**Homo sapiens LGALS9C Galectin-9C**

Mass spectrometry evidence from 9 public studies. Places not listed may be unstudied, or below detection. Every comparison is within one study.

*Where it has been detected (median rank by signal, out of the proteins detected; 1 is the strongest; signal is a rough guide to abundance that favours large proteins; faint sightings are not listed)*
  iPSC-derived macrophages: rank 1800 of 9100 (1 study)
  spleen: rank 2100 of 3200 (1 study)
  colon organoids: rank 4200 of 7500 (1 study)
  colon goblet cells: rank 4400 of 6800 (1 study)
  transplanted colon organoids: rank 4500 of 6700 (1 study)
  KBM-7 cells: rank 5100 of 7500 (1 study)

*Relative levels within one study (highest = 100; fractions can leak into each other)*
  biliary tract cancer cell lines 100, haematopoietic and lymphoid cancer cell lines 68, pancreas cancer cell lines 64, large intestine cancer cell lines 50, down to pleura cancer cell lines 5
  TALL-104 cells 100, CCRF-SB cells 23, COG-LL-332h cells 20, PEER cells 18, down to TANOUE cells 8

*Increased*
  palbociclib (7 days) vs DMSO, in serum-containing medium, in human MDA-MB-231 breast cancer cells: 3.4× (n=2)
  palbociclib (7 days) vs DMSO, serum-free medium for the last 24 h, in human MDA-MB-231 breast cancer cells: 2.8× (n=3)
  5 uM brequinar (24 h) vs DMSO, in human PaTu-8902 pancreatic cancer cells: 1.6× (n=3)
  500 nM brequinar (7 days) vs DMSO, in human PaTu-8902 pancreatic cancer cells: 6.8× (n=3)
  5 uM brequinar (7 days) vs DMSO, in human PaTu-8902 pancreatic cancer cells: 6.7× (n=3)
  interferon alpha (10 ng/mL, 16 h) vs untreated, in human THP-1 monocytic cells: 1.7× (n=3)